Coagulation factor XII (F12), Sus scrofa

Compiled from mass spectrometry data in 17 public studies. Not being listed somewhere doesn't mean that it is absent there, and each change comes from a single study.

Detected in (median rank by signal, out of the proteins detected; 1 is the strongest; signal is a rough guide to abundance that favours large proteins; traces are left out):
  blood plasma — no. 75 of 1000 (1 study)
  blood serum — no. 74 of 320 (1 study)
  cerebrospinal fluid — no. 130 of 740 (1 study)
  lung — no. 1800 of 6100 (1 study)
  heart — no. 1200 of 2400 (1 study)
  artery — no. 1100 of 2100 (1 study)
  liver — no. 2100 of 5600 (1 study)
  skeletal muscle — no. 1300 of 2100 (1 study)
  lung upper lobe — no. 1600 of 2900 (1 study)
  pancreas — no. 2300 of 6000 (1 study)
  lung — no. 2100 of 4600 (1 study)
  pituitary gland — no. 2500 of 6400 (1 study)
  right atrium — no. 2600 of 5200 (1 study)
  lung lower lobe — no. 2100 of 3200 (1 study)
  left ventricle — no. 2800 of 5000 (1 study)
  heart left ventricle — no. 2400 of 3500 (1 study)
  right ventricle — no. 3000 of 5000 (1 study)
  longissimus dorsi muscle — no. 3100 of 5100 (1 study)
  left atrium — no. 3200 of 5200 (1 study)

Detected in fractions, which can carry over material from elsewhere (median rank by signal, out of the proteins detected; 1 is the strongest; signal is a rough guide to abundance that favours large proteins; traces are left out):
  blood plasma, depleted of abundant proteins — no. 93 of 1100 (1 study)
  blood serum, depleted of abundant proteins — no. 89 of 390 (1 study)

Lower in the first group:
  abdominal sepsis with early APRV vs sham laparotomy, in blood plasma of female Yorkshire pigs depleted of abundant proteins, 36 h into the experiment: 1.6x (n=4)